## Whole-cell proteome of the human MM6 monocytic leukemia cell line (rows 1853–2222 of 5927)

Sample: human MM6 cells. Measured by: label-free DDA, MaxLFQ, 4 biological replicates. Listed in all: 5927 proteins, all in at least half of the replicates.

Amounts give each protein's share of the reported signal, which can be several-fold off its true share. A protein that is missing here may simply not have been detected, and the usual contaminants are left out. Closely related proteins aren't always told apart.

Rank,Symbol,Accession,Name,Abundance (ppm),Found in
1853,PPP3R1,P63098,Calcineurin subunit B type 1,80,4/4
1854,WDR33,Q9C0J8,pre-mRNA 3' end processing protein WDR33,80,4/4
1855,ATAD2,Q6PL18,ATPase family AAA domain-containing protein 2,80,4/4
1856,ARHGAP30,Q7Z6I6,Rho GTPase-activating protein 30,80,4/4
1857,ITGA5,P08648,Integrin alpha-5,80,4/4
1858,COASY,Q13057,Bifunctional coenzyme A synthase,80,4/4
1859,PIGS,Q96S52,GPI-anchor transamidase component PIGS,80,4/4
1860,BICD2,Q8TD16,Protein bicaudal D homolog 2,80,4/4
1861,PXK,Q7Z7A4,PX domain-containing protein kinase-like protein,80,4/4
1862,SRGN,P10124,Serglycin,80,4/4
1863,GGA3,Q9NZ52,ADP-ribosylation factor-binding protein GGA3,80,4/4
1864,ATP2B4,P23634,Plasma membrane calcium-transporting ATPase 4,80,4/4
1865,RFC1,P35251,Replication factor C subunit 1,80,4/4
1866,CWC22,Q9HCG8,Pre-mRNA-splicing factor CWC22 homolog,80,4/4
1867,IFI16,Q16666,Gamma-interferon-inducible protein 16,80,4/4
1868,CEP131,Q9UPN4,Centrosomal protein of 131 kDa,80,4/4
1869,WDR3,Q9UNX4,WD repeat-containing protein 3,80,4/4
1870,SIRPA,P78324,Tyrosine-protein phosphatase non-receptor type substrate 1,80,4/4
1871,SPG7,Q9UQ90,Mitochondrial inner membrane m-AAA protease component paraplegin,79,4/4
1872,CIAO1,O76071,Probable cytosolic iron-sulfur protein assembly protein CIAO1,79,4/4
1873,ARAP1,Q96P48,"Arf-GAP with Rho-GAP domain, ANK repeat and PH domain-containing protein 1",79,4/4
1874,NDRG1,Q92597,Protein NDRG1,79,4/4
1875,CASP4,P49662,Caspase-4,79,4/4
1876,TRMT1,Q9NXH9,tRNA (guanine(26)-N(2))-dimethyltransferase,79,4/4
1877,OSGEP,Q9NPF4,tRNA N6-adenosine threonylcarbamoyltransferase,79,4/4
1878,SNAP23,O00161,Synaptosomal-associated protein 23,79,4/4
1879,NIFK,Q9BYG3,MKI67 FHA domain-interacting nucleolar phosphoprotein,79,4/4
1880,PC,P11498,"Pyruvate carboxylase, mitochondrial",79,4/4
1881,MORC3,Q14149,MORC family CW-type zinc finger protein 3,79,4/4
1882,LSM12,Q3MHD2,Protein LSM12,79,4/4
1883,CLASP1,Q7Z460,CLIP-associating protein 1,79,4/4
1884,EIF2B2,P49770,Translation initiation factor eIF2B subunit beta,79,4/4
1885,NDUFAB1,O14561,"Acyl carrier protein, mitochondrial",79,4/4
1886,ATL2,Q8NHH9,Atlastin-2,79,4/4
1887,WDR82,Q6UXN9,WD repeat-containing protein 82,79,4/4
1888,MOB1A,Q9H8S9,MOB kinase activator 1A,79,4/4
1889,CPT2,P23786,"Carnitine O-palmitoyltransferase 2, mitochondrial",79,4/4
1890,RNASEH2A,O75792,Ribonuclease H2 subunit A,79,4/4
1891,PSMB9,P28065,Proteasome subunit beta type-9,79,4/4
1892,ARL6IP5,O75915,PRA1 family protein 3,79,4/4
1893,AP1M1,Q9BXS5,AP-1 complex subunit mu-1,78,4/4
1894,EDEM3,Q9BZQ6,ER degradation-enhancing alpha-mannosidase-like protein 3,78,4/4
1895,PPP4R3A,Q6IN85,Serine/threonine-protein phosphatase 4 regulatory subunit 3A,78,4/4
1896,HEBP2,Q9Y5Z4,Heme-binding protein 2,78,4/4
1897,DNAJB6,O75190,DnaJ homolog subfamily B member 6,78,4/4
1898,GPD2,P43304,"Glycerol-3-phosphate dehydrogenase, mitochondrial",78,4/4
1899,TAP2,Q03519,Antigen peptide transporter 2,78,4/4
1900,ECI1,P42126,"Enoyl-CoA delta isomerase 1, mitochondrial",78,4/4
1901,SUCLA2,Q9P2R7,"Succinate--CoA ligase [ADP-forming] subunit beta, mitochondrial",78,4/4
1902,GM2A,P17900,Ganglioside GM2 activator,78,4/4
1903,AUP1,Q9Y679,Lipid droplet-regulating VLDL assembly factor AUP1,78,4/4
1904,FAM136A,Q96C01,Protein FAM136A,78,4/4
1905,PSMB4,P28070,Proteasome subunit beta type-4,78,4/4
1906,RSU1,Q15404,Ras suppressor protein 1,78,4/4
1907,RASGRP2,Q7LDG7,RAS guanyl-releasing protein 2,78,4/4
1908,POLDIP2,Q9Y2S7,Polymerase delta-interacting protein 2,77,4/4
1909,NXF1,Q9UBU9,Nuclear RNA export factor 1,77,4/4
1910,RPRD1B,Q9NQG5,Regulation of nuclear pre-mRNA domain-containing protein 1B,77,4/4
1911,MPHOSPH10,O00566,U3 small nucleolar ribonucleoprotein protein MPP10,77,4/4
1912,EXOC5,O00471,Exocyst complex component 5,77,4/4
1913,HSDL2,Q6YN16,Hydroxysteroid dehydrogenase-like protein 2,77,4/4
1914,BRAT1,Q6PJG6,Integrator complex assembly factor BRAT1,77,4/4
1915,PITRM1,Q5JRX3,"Presequence protease, mitochondrial",77,4/4
1916,THUMPD1,Q9NXG2,THUMP domain-containing protein 1,77,4/4
1917,RRP9,O43818,U3 small nucleolar RNA-interacting protein 2,77,4/4
1918,APLP2,Q06481,Amyloid beta precursor like protein 2,77,4/4
1919,NELFCD,Q8IXH7,Negative elongation factor C/D,77,4/4
1920,MTX2,O75431,Metaxin-2,77,4/4
1921,H0YIV9,H0YIV9,"Glutamyl-tRNA(Gln) amidotransferase subunit C, mitochondrial",77,4/4
1922,PTCD3,Q96EY7,Small ribosomal subunit protein mS39,77,4/4
1923,HMBS,P08397,Porphobilinogen deaminase,76,4/4
1924,SDF2L1,Q9HCN8,Stromal cell-derived factor 2-like protein 1,76,4/4
1925,HINT2,Q9BX68,Adenosine 5'-monophosphoramidase HINT2,76,4/4
1926,PDCD6,O75340,Programmed cell death protein 6,76,4/4
1927,SBDS,Q9Y3A5,Ribosome maturation protein SBDS,76,4/4
1928,RBM6,P78332,RNA-binding protein 6,76,4/4
1929,NAA25,Q14CX7,"N-alpha-acetyltransferase 25, NatB auxiliary subunit",76,4/4
1930,NDUFA9,Q16795,"NADH dehydrogenase [ubiquinone] 1 alpha subcomplex subunit 9, mitochondrial",76,4/4
1931,ACBD3,Q9H3P7,Golgi resident protein GCP60,76,4/4
1932,ESF1,Q9H501,ESF1 homolog,76,4/4
1933,ABCF3,Q9NUQ8,ATP-binding cassette sub-family F member 3,76,4/4
1934,TGOLN2,O43493,Trans-Golgi network integral membrane protein 2,76,4/4
1935,TRIR,Q9BQ61,Telomerase RNA component interacting RNase,75,4/4
1936,CIRBP,Q14011,Cold-inducible RNA-binding protein,75,4/4
1937,ASH2L,Q9UBL3,Set1/Ash2 histone methyltransferase complex subunit ASH2,75,4/4
1938,DAD1,P61803,Dolichyl-diphosphooligosaccharide--protein glycosyltransferase subunit DAD1,75,4/4
1939,FAM50A,Q14320,Protein FAM50A,75,4/4
1940,EPS15,P42566,Epidermal growth factor receptor substrate 15,75,4/4
1941,PAIP1,Q9H074,Polyadenylate-binding protein-interacting protein 1,75,4/4
1942,BCAS2,O75934,Pre-mRNA-splicing factor SPF27,75,4/4
1943,PAFAH1B1,P43034,Platelet-activating factor acetylhydrolase IB subunit beta,75,4/4
1944,EIF2AK2,P19525,"Interferon-induced, double-stranded RNA-activated protein kinase",75,4/4
1945,SYNGR2,O43760,Synaptogyrin-2,75,4/4
1946,GNA13,Q14344,Guanine nucleotide-binding protein subunit alpha-13,75,4/4
1947,ABHD10,Q9NUJ1,"Palmitoyl-protein thioesterase ABHD10, mitochondrial",75,4/4
1948,NDUFV1,P49821,"NADH dehydrogenase [ubiquinone] flavoprotein 1, mitochondrial",75,4/4
1949,FRYL,O94915,Protein furry homolog-like,75,4/4
1950,EIF2B3,Q9NR50,Translation initiation factor eIF2B subunit gamma,75,4/4
1951,ANKHD1,Q8IWZ3,Ankyrin repeat and KH domain-containing protein 1,74,4/4
1952,TMED4,Q7Z7H5,Transmembrane emp24 domain-containing protein 4,74,4/4
1953,RBM17,Q96I25,Splicing factor 45,74,4/4
1954,AAK1,Q2M2I8,AP2-associated protein kinase 1,74,4/4
1955,DUS3L,Q96G46,tRNA-dihydrouridine(47) synthase [NAD(P)(+)]-like,74,4/4
1956,FKBP9,O95302,Peptidyl-prolyl cis-trans isomerase FKBP9,74,3/4
1957,MRPS2,Q9Y399,Small ribosomal subunit protein uS2m,74,4/4
1958,CLTB,P09497,Clathrin light chain B,74,4/4
1959,LPCAT1,Q8NF37,Lysophosphatidylcholine acyltransferase 1,74,4/4
1960,NUCKS1,Q9H1E3,Nuclear ubiquitous casein and cyclin-dependent kinase substrate 1,74,4/4
1961,HECTD1,Q9ULT8,E3 ubiquitin-protein ligase HECTD1,74,4/4
1962,NT5DC1,Q5TFE4,5'-nucleotidase domain-containing protein 1,74,4/4
1963,NUP188,Q5SRE5,Nucleoporin NUP188,73,4/4
1964,MRPL1,Q9BYD6,Large ribosomal subunit protein uL1m,73,4/4
1965,SNX27,Q96L92,Sorting nexin-27,73,4/4
1966,URB1,O60287,Nucleolar pre-ribosomal-associated protein 1,73,4/4
1967,KIF2C,Q99661,Kinesin-like protein KIF2C,73,4/4
1968,EPB41,P11171,Protein 4.1,73,4/4
1969,SPCS3,P61009,Signal peptidase complex subunit 3,73,4/4
1970,NELFA,Q9H3P2,Negative elongation factor A,73,4/4
1971,RASAL3,Q86YV0,RAS protein activator like-3,73,4/4
1972,PPP1R18,Q6NYC8,Phostensin,73,4/4
1973,ZC3H7A,Q8IWR0,Zinc finger CCCH domain-containing protein 7A,73,4/4
1974,DDX54,Q8TDD1,ATP-dependent RNA helicase DDX54,73,4/4
1975,NDUFA13,Q9P0J0,NADH dehydrogenase [ubiquinone] 1 alpha subcomplex subunit 13,73,4/4
1976,LRRC8C,Q8TDW0,Volume-regulated anion channel subunit LRRC8C,73,4/4
1977,DYNLRB1,Q9NP97,Dynein light chain roadblock-type 1,73,4/4
1978,DHCR7,Q9UBM7,7-dehydrocholesterol reductase,73,4/4
1979,TSPO,P30536,Translocator protein,73,4/4
1980,GALNT2,Q10471,Polypeptide N-acetylgalactosaminyltransferase 2,73,4/4
1981,RHEB,Q15382,GTP-binding protein Rheb,72,4/4
1982,WDR77,Q9BQA1,Methylosome protein WDR77,72,4/4
1983,AP1G1,O43747,AP-1 complex subunit gamma-1,72,4/4
1984,GOLGA8R,I6L899,Golgin subfamily A member 8R,72,4/4
1985,LSM4,Q9Y4Z0,U6 snRNA-associated Sm-like protein LSm4,72,4/4
1986,CUTA,O60888,Protein CutA,72,4/4
1987,PPP1CB,P62140,Serine/threonine-protein phosphatase PP1-beta catalytic subunit,72,4/4
1988,PPP6C,O00743,Serine/threonine-protein phosphatase 6 catalytic subunit,72,4/4
1989,COX7C,P15954,"Cytochrome c oxidase subunit 7C, mitochondrial",72,4/4
1990,CLPTM1,O96005,Putative lipid scramblase CLPTM1,72,4/4
1991,TPX2,Q9ULW0,Targeting protein for Xklp2,72,4/4
1992,YBX3,P16989,Y-box-binding protein 3,72,4/4
1993,PSMG1,O95456,Proteasome assembly chaperone 1,72,4/4
1994,RFC3,P40938,Replication factor C subunit 3,72,4/4
1995,CPPED1,Q9BRF8,Serine/threonine-protein phosphatase CPPED1,72,4/4
1996,DDX47,Q9H0S4,Probable ATP-dependent RNA helicase DDX47,72,4/4
1997,PTDSS1,P48651,Phosphatidylserine synthase 1,72,4/4
1998,CPSF7,Q8N684,Cleavage and polyadenylation specificity factor subunit 7,72,4/4
1999,CERT1,Q9Y5P4,Ceramide transfer protein,71,4/4
2000,ATP5MK,Q96IX5,"ATP synthase F(0) complex subunit k, mitochondrial",71,4/4
2001,BIRC6,Q9NR09,Dual E2 ubiquitin-conjugating enzyme/E3 ubiquitin-protein ligase BIRC6,71,4/4
2002,DPF2,Q92785,Zinc finger protein ubi-d4,71,4/4
2003,EXOC2,Q96KP1,Exocyst complex component 2,71,4/4
2004,SDAD1,Q9NVU7,Protein SDA1 homolog,71,4/4
2005,PRPS2,P11908,Ribose-phosphate pyrophosphokinase 2,71,4/4
2006,COPS5,Q92905,COP9 signalosome complex subunit 5,71,4/4
2007,TSR1,Q2NL82,Pre-rRNA-processing protein TSR1 homolog,71,4/4
2008,FAF1,Q9UNN5,FAS-associated factor 1,71,4/4
2009,MYCBP,Q99417,c-Myc-binding protein,71,4/4
2010,AGO2,Q9UKV8,Protein argonaute-2,71,4/4
2011,NDUFV3,P56181,"NADH dehydrogenase [ubiquinone] flavoprotein 3, mitochondrial",71,4/4
2012,KIF15,Q9NS87,Kinesin-like protein KIF15,70,4/4
2013,PTPN7,P35236,Tyrosine-protein phosphatase non-receptor type 7,70,4/4
2014,RPRD1A,Q96P16,Regulation of nuclear pre-mRNA domain-containing protein 1A,70,4/4
2015,ARMC5,Q96C12,Armadillo repeat-containing protein 5,70,3/4
2016,TASOR,Q9UK61,Protein TASOR,70,4/4
2017,TACC3,Q9Y6A5,Transforming acidic coiled-coil-containing protein 3,70,4/4
2018,ACSL3,O95573,Fatty acid CoA ligase Acsl3,70,4/4
2019,ATOX1,O00244,Copper transport protein ATOX1,70,4/4
2020,MAP2K1,Q02750,Dual specificity mitogen-activated protein kinase kinase 1,70,4/4
2021,ASNS,P08243,Asparagine synthetase [glutamine-hydrolyzing],70,4/4
2022,UTP14A,Q9BVJ6,U3 small nucleolar RNA-associated protein 14 homolog A,70,4/4
2023,ARHGEF18,Q6ZSZ5,Rho guanine nucleotide exchange factor 18,70,4/4
2024,MRPS23,Q9Y3D9,Small ribosomal subunit protein mS23,70,4/4
2025,WDFY4,Q6ZS81,WD repeat- and FYVE domain-containing protein 4,70,4/4
2026,PGM3,O95394,Phosphoacetylglucosamine mutase,70,4/4
2027,KIFC1,Q9BW19,Kinesin-like protein KIFC1,70,4/4
2028,PLIN2,Q99541,Perilipin-2,70,4/4
2029,NOP16,Q9Y3C1,Nucleolar protein 16,70,4/4
2030,E9PSI1,E9PSI1,Transmembrane 9 superfamily member,70,4/4
2031,TRIP11,Q15643,Thyroid receptor-interacting protein 11,70,4/4
2032,IRAG2,Q12912,"Inositol 1,4,5-triphosphate receptor associated 2",70,4/4
2033,CIP2A,Q8TCG1,Protein CIP2A,69,4/4
2034,RHOT2,Q8IXI1,Mitochondrial Rho GTPase 2,69,4/4
2035,PPIH,O43447,Peptidyl-prolyl cis-trans isomerase H,69,4/4
2036,M6PR,P20645,Cation-dependent mannose-6-phosphate receptor,69,4/4
2037,RAB35,Q15286,Ras-related protein Rab-35,69,4/4
2038,FKBP15,Q5T1M5,FK506-binding protein 15,69,4/4
2039,GEMIN4,P57678,Gem-associated protein 4,69,4/4
2040,SETD3,Q86TU7,Actin-histidine N-methyltransferase,69,4/4
2041,COPZ1,P61923,Coatomer subunit zeta-1,69,4/4
2042,TP53BP1,Q12888,TP53-binding protein 1,69,4/4
2043,TLR2,O60603,Toll-like receptor 2,69,4/4
2044,PIN4,Q9Y237,Peptidyl-prolyl cis-trans isomerase NIMA-interacting 4,69,4/4
2045,PHIP,Q8WWQ0,PH-interacting protein,69,4/4
2046,PPIL4,Q8WUA2,Peptidyl-prolyl cis-trans isomerase-like 4,69,4/4
2047,ABCB7,O75027,"Iron-sulfur clusters transporter ABCB7, mitochondrial",69,4/4
2048,CHTOP,Q9Y3Y2,Chromatin target of PRMT1 protein,69,4/4
2049,COX6C,P09669,Cytochrome c oxidase subunit 6C,69,4/4
2050,MCCC2,Q9HCC0,"Methylcrotonoyl-CoA carboxylase beta chain, mitochondrial",69,4/4
2051,UBR7,Q8N806,Putative E3 ubiquitin-protein ligase UBR7,69,4/4
2052,GTF3C5,Q9Y5Q8,General transcription factor 3C polypeptide 5,69,4/4
2053,H1-3,P16402,Histone H1.3,68,4/4
2054,TOMM34,Q15785,Mitochondrial import receptor subunit TOM34,68,4/4
2055,PTBP3,O95758,Polypyrimidine tract-binding protein 3,68,4/4
2056,BRCC3,P46736,Lys-63-specific deubiquitinase BRCC36,68,4/4
2057,NDC80,O14777,Kinetochore protein NDC80 homolog,68,4/4
2058,MAP1S,Q66K74,Microtubule-associated protein 1S,68,4/4
2059,DCAF7,P61962,DDB1- and CUL4-associated factor 7,68,4/4
2060,SKIC3,Q6PGP7,Superkiller complex protein 3,68,4/4
2061,PEX19/DCAF8,P40855,Peroxisomal biogenesis factor 19,68,4/4
2062,PALM2AKAP2,Q9Y2D5,PALM2-AKAP2 fusion protein,68,4/4
2063,SMPD4,Q9NXE4,Sphingomyelin phosphodiesterase 4,68,4/4
2064,DLGAP5,Q15398,Disks large-associated protein 5,68,4/4
2065,CUL5,Q93034,Cullin-5,68,4/4
2066,RNPS1,Q15287,RNA-binding protein with serine-rich domain 1,68,4/4
2067,MRPS7,Q9Y2R9,Small ribosomal subunit protein uS7m,68,4/4
2068,HTT,P42858,Huntingtin,68,4/4
2069,SLC4A1AP,Q9BWU0,Kanadaptin,68,4/4
2070,LGALS9,O00182,Galectin-9,68,4/4
2071,EML4,Q9HC35,Echinoderm microtubule-associated protein-like 4,68,4/4
2072,CUL2,Q13617,Cullin-2,68,4/4
2073,FNTA,P49354,Protein farnesyltransferase/geranylgeranyltransferase type-1 subunit alpha,68,4/4
2074,TRAPPC8,Q9Y2L5,Trafficking protein particle complex subunit 8,68,4/4
2075,H1-10,Q92522,Histone H1.10,68,4/4
2076,FUCA2,Q9BTY2,Plasma alpha-L-fucosidase,68,4/4
2077,WDR5,P61964,WD repeat-containing protein 5,67,4/4
2078,ZNRD2,O60232,Protein ZNRD2,67,4/4
2079,ATP2A3,Q93084,Sarcoplasmic/endoplasmic reticulum calcium ATPase 3,67,4/4
2080,SERF2,P84101,Small EDRK-rich factor 2,67,3/4
2081,SMNDC1,O75940,Survival of motor neuron-related-splicing factor 30,67,4/4
2082,ABCD3,P28288,ATP-binding cassette sub-family D member 3,67,4/4
2083,NCOR1,O75376,Nuclear receptor corepressor 1,67,4/4
2084,ITGB5,P18084,Integrin beta-5,67,4/4
2085,TXNDC9,O14530,Thioredoxin domain-containing protein 9,67,4/4
2086,NELFB,Q8WX92,Negative elongation factor B,67,4/4
2087,TARS2,Q9BW92,"Threonine--tRNA ligase, mitochondrial",67,4/4
2088,GNL2,Q13823,Nucleolar GTP-binding protein 2,67,4/4
2089,NAPRT,Q6XQN6,Nicotinate phosphoribosyltransferase,67,4/4
2090,PLCB2,Q00722,"1-phosphatidylinositol 4,5-bisphosphate phosphodiesterase beta-2",67,4/4
2091,CTNNBL1,Q8WYA6,Beta-catenin-like protein 1,67,4/4
2092,APPL1,Q9UKG1,DCC-interacting protein 13-alpha,67,4/4
2093,POLR2H,P52434,"DNA-directed RNA polymerases I, II, and III subunit RPABC3",67,4/4
2094,SFXN3,Q9BWM7,Sideroflexin-3,67,4/4
2095,RELA,Q2TAM5,RELA protein,67,4/4
2096,PDIA5,Q14554,Protein disulfide-isomerase A5,67,4/4
2097,ZC3H11A,O75152,Zinc finger CCCH domain-containing protein 11A,67,4/4
2098,MARCKSL1,P49006,MARCKS-related protein,67,4/4
2099,PPP1R10,Q96QC0,Serine/threonine-protein phosphatase 1 regulatory subunit 10,67,4/4
2100,DDX20,Q9UHI6,Probable ATP-dependent RNA helicase DDX20,66,4/4
2101,RER1,O15258,Protein RER1,66,4/4
2102,RDX,P35241,Radixin,66,4/4
2103,LSM3,P62310,U6 snRNA-associated Sm-like protein LSm3,66,4/4
2104,CCDC12,Q8WUD4,Coiled-coil domain-containing protein 12,66,4/4
2105,HERC4,Q5GLZ8,Probable E3 ubiquitin-protein ligase HERC4,66,4/4
2106,FTL,P02792,Ferritin light chain,66,4/4
2107,RABGGTA,Q92696,Geranylgeranyl transferase type-2 subunit alpha,66,4/4
2108,PREB,Q9HCU5,Guanine nucleotide-exchange factor SEC12,66,4/4
2109,UFD1,Q92890,Ubiquitin recognition factor in ER-associated degradation protein 1,66,4/4
2110,PIK3R1,P27986,Phosphatidylinositol 3-kinase regulatory subunit alpha,66,4/4
2111,FAM162A,Q96A26,Protein FAM162A,66,4/4
2112,DOHH,Q9BU89,Deoxyhypusine hydroxylase,66,4/4
2113,BMS1,Q14692,Ribosome biogenesis protein BMS1 homolog,66,4/4
2114,METAP2,P50579,Methionine aminopeptidase 2,66,4/4
2115,POLD2,P49005,DNA polymerase delta subunit 2,66,4/4
2116,KYAT3,Q6YP21,Kynurenine--oxoglutarate transaminase 3,66,4/4
2117,OAT,P04181,"Ornithine aminotransferase, mitochondrial",66,4/4
2118,VCPIP1,Q96JH7,Deubiquitinating protein VCPIP1,66,4/4
2119,EEFSEC,P57772,Selenocysteine-specific elongation factor,66,4/4
2120,RPRD2,Q5VT52,Regulation of nuclear pre-mRNA domain-containing protein 2,65,4/4
2121,MICOS13,Q5XKP0,MICOS complex subunit MIC13,65,4/4
2122,LIG3,P49916,DNA ligase 3,65,4/4
2123,CGGBP1,Q9UFW8,CGG triplet repeat-binding protein 1,65,4/4
2124,NUP58,Q9BVL2,Nucleoporin p58/p45,65,4/4
2125,TRNT1,Q96Q11,"CCA tRNA nucleotidyltransferase 1, mitochondrial",65,4/4
2126,MYO9B,Q13459,Unconventional myosin-IXb,65,4/4
2127,MRPS27,Q92552,Small ribosomal subunit protein mS27,65,4/4
2128,SEH1L,Q96EE3,Nucleoporin SEH1,65,4/4
2129,RANBP9,Q96S59,Ran-binding protein 9,65,4/4
2130,FIP1L1,Q6UN15,Pre-mRNA 3'-end-processing factor FIP1,65,4/4
2131,HDHD2,Q9H0R4,Haloacid dehalogenase-like hydrolase domain-containing protein 2,65,4/4
2132,MORF4L1,Q9UBU8,Mortality factor 4-like protein 1,65,4/4
2133,AK6,Q9Y3D8,Adenylate kinase isoenzyme 6,65,4/4
2134,SRGAP2,O75044,SLIT-ROBO Rho GTPase-activating protein 2,65,4/4
2135,MRPL44,Q9H9J2,Large ribosomal subunit protein mL44,65,4/4
2136,WDR75,Q8IWA0,WD repeat-containing protein 75,65,4/4
2137,MBD3,O95983,Methyl-CpG-binding domain protein 3,65,4/4
2138,GLUL,P15104,Glutamine synthetase,65,4/4
2139,METTL13,Q8N6R0,eEF1A lysine and N-terminal methyltransferase,65,4/4
2140,DDI2,Q5TDH0,Protein DDI1 homolog 2,65,4/4
2141,ZEB2,O60315,Zinc finger E-box-binding homeobox 2,65,4/4
2142,BPTF,Q12830,Nucleosome-remodeling factor subunit BPTF,65,4/4
2143,CLEC11A,Q9Y240,C-type lectin domain family 11 member A,65,4/4
2144,TLN2,Q9Y4G6,Talin-2,65,4/4
2145,BCAP29,Q9UHQ4,B-cell receptor-associated protein 29,65,4/4
2146,FDXR,P22570,"NADPH:adrenodoxin oxidoreductase, mitochondrial",65,4/4
2147,SUPV3L1,Q8IYB8,"ATP-dependent RNA helicase SUPV3L1, mitochondrial",65,4/4
2148,ILVBL,A1L0T0,2-hydroxyacyl-CoA lyase 2,64,4/4
2149,MPST,P25325,3-mercaptopyruvate sulfurtransferase,64,4/4
2150,YME1L1,Q96TA2,ATP-dependent zinc metalloprotease YME1L1,64,4/4
2151,GPSM1,Q86YR5,G-protein-signaling modulator 1,64,4/4
2152,MEPCE,Q7L2J0,7SK snRNA methylphosphate capping enzyme,64,4/4
2153,TMEM205,Q6UW68,Transmembrane protein 205,64,4/4
2154,SEC24A,O95486,Protein transport protein Sec24A,64,4/4
2155,NPTN,Q9Y639,Neuroplastin,64,4/4
2156,SCCPDH,Q8NBX0,Saccharopine dehydrogenase-like oxidoreductase,64,4/4
2157,HCCS,P53701,Holocytochrome c-type synthase,64,4/4
2158,ZMYM3,Q14202,Zinc finger MYM-type protein 3,64,4/4
2159,RTN1,Q16799,Reticulon-1,64,4/4
2160,AK4,P27144,"Adenylate kinase 4, mitochondrial",64,4/4
2161,NCDN,Q9UBB6,Neurochondrin,64,4/4
2162,RAB8A,P61006,Ras-related protein Rab-8A,64,4/4
2163,DIABLO,Q9NR28,Diablo IAP-binding mitochondrial protein,64,4/4
2164,ATP6V0A2,Q9Y487,V-type proton ATPase 116 kDa subunit a 2,64,4/4
2165,MTA1,Q13330,Metastasis-associated protein MTA1,64,4/4
2166,SUMF2,Q8NBJ7,Inactive C-alpha-formylglycine-generating enzyme 2,64,4/4
2167,NSUN5,Q96P11,28S rRNA (cytosine-C(5))-methyltransferase,64,4/4
2168,COMMD9,Q9P000,COMM domain-containing protein 9,64,4/4
2169,BTAF1,O14981,TATA-binding protein-associated factor 172,64,4/4
2170,UTP15,Q8TED0,U3 small nucleolar RNA-associated protein 15 homolog,63,4/4
2171,CHD1,O14646,Chromodomain-helicase-DNA-binding protein 1,63,4/4
2172,SLC27A2,O14975,Long-chain fatty acid transport protein 2,63,4/4
2173,NUBP2,Q9Y5Y2,Cytosolic Fe-S cluster assembly factor NUBP2,63,4/4
2174,TRIP6,Q15654,Thyroid receptor-interacting protein 6,63,4/4
2175,PPP1R2/PPP1R2B,P41236,Protein phosphatase inhibitor 2,63,4/4
2176,YTHDC1,Q96MU7,YTH domain-containing protein 1,63,4/4
2177,GMEB2,Q9UKD1,Glucocorticoid modulatory element-binding protein 2,63,3/4
2178,ADD3,Q9UEY8,Gamma-adducin,63,4/4
2179,INPPL1,O15357,"Phosphatidylinositol 3,4,5-trisphosphate 5-phosphatase 2",63,4/4
2180,NIPBL,Q6KC79,Nipped-B-like protein,63,4/4
2181,SERPINB2,P05120,Plasminogen activator inhibitor 2,63,4/4
2182,UTP18,Q9Y5J1,U3 small nucleolar RNA-associated protein 18 homolog,63,4/4
2183,C19orf53,Q9UNZ5,Leydig cell tumor 10 kDa protein homolog,63,4/4
2184,UBE4A,Q14139,Ubiquitin conjugation factor E4 A,63,4/4
2185,GIT2,Q14161,ARF GTPase-activating protein GIT2,62,4/4
2186,TONSL,Q96HA7,Tonsoku-like protein,62,4/4
2187,KIF14,Q15058,Kinesin-like protein KIF14,62,4/4
2188,DNAJB12,Q9NXW2,DnaJ homolog subfamily B member 12,62,4/4
2189,GATAD2B,Q8WXI9,Transcriptional repressor p66-beta,62,4/4
2190,ARHGEF7,Q14155,Rho guanine nucleotide exchange factor 7,62,4/4
2191,MRI1,Q9BV20,Methylthioribose-1-phosphate isomerase,62,4/4
2192,STXBP3,O00186,Syntaxin-binding protein 3,62,4/4
2193,CUL3,Q13618,Cullin-3,62,4/4
2194,CSTF2,P33240,Cleavage stimulation factor subunit 2,62,4/4
2195,FAM114A2,Q9NRY5,Protein FAM114A2,62,4/4
2196,CERS2,Q96G23,Ceramide synthase 2,62,4/4
2197,GNAS,P63092,Guanine nucleotide-binding protein G(s) subunit alpha isoforms short,62,4/4
2198,RABL6,Q3YEC7,Rab-like protein 6,62,4/4
2199,ASPSCR1,Q9BZE9,Tether containing UBX domain for GLUT4,62,4/4
2200,MGST1,P10620,Microsomal glutathione S-transferase 1,62,4/4
2201,STX7,O15400,Syntaxin-7,62,4/4
2202,DDRGK1,Q96HY6,DDRGK domain-containing protein 1,62,4/4
2203,CBFB,Q13951,Core-binding factor subunit beta,62,4/4
2204,MCFD2,Q8NI22,Multiple coagulation factor deficiency protein 2,62,4/4
2205,TBL2,Q9Y4P3,Transducin beta-like protein 2,62,4/4
2206,AKAP9,Q99996,A-kinase anchor protein 9,62,4/4
2207,SH3BP1,Q9Y3L3,SH3 domain-binding protein 1,62,4/4
2208,PANK4,Q9NVE7,4'-phosphopantetheine phosphatase,62,4/4
2209,SIPA1,Q96FS4,Signal-induced proliferation-associated protein 1,62,4/4
2210,ERCC2,P18074,General transcription and DNA repair factor IIH helicase subunit XPD,62,4/4
2211,NAPG,Q99747,Gamma-soluble NSF attachment protein,61,4/4
2212,PPIP5K2,O43314,Inositol hexakisphosphate and diphosphoinositol-pentakisphosphate kinase 2,61,4/4
2213,NDUFB11,Q9NX14,"NADH dehydrogenase [ubiquinone] 1 beta subcomplex subunit 11, mitochondrial",61,4/4
2214,LSS,P48449,Lanosterol synthase,61,4/4
2215,MRPS34,P82930,Small ribosomal subunit protein mS34,61,4/4
2216,EBP,Q15125,"3-beta-hydroxysteroid-Delta(8),Delta(7)-isomerase",61,4/4
2217,EXOC3,O60645,Exocyst complex component 3,61,4/4
2218,DENR,O43583,Density-regulated protein,61,4/4
2219,LARS2,Q15031,"Leucine--tRNA ligase, mitochondrial",61,4/4
2220,OS9,Q13438,Protein OS-9,61,4/4
2221,ZC3H4,Q9UPT8,Zinc finger CCCH domain-containing protein 4,61,4/4
2222,XRCC1,P18887,DNA repair protein XRCC1,61,4/4